Title: Mytilus galloprovincialis MGAL_10B017460 (serine--tRNA ligase)

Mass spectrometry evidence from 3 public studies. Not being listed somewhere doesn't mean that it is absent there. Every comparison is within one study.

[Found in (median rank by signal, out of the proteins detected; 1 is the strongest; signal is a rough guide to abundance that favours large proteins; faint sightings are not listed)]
gill [rank 550 of 3600 (1 study)]
hemocytes [rank 610 of 1100 (1 study)]
oocytes [rank 1100 of 2700 (1 study)]